XP_020933514.1 – 60S ribosomal protein L17 isoform X1, Sus scrofa

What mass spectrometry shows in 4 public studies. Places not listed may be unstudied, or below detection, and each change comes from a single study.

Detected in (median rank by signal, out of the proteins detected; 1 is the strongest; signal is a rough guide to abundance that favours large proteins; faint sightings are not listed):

muscle satellite cells; rank 230 of 2700 (1 study)
mandibular alveolar bone; rank 130 of 400 (1 study)
maxillary alveolar bone; rank 170 of 430 (1 study)
skeletal muscle (thigh); rank 430 of 1700 (1 study)
skeletal muscle; rank 440 of 1800 (2 studies, 380 to 500)
skeletal muscle (upper arm); rank 460 of 1600 (1 study)
biceps femoris muscle; rank 450 of 910 (1 study)
triceps brachii muscle; rank 660 of 950 (1 study)
heart; rank 1100 of 1700 (1 study)

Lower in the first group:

skeletal muscle of domestic pigs; DMD exon 52 deletion vs wild type, 4 months old: 1.6-fold (n=4)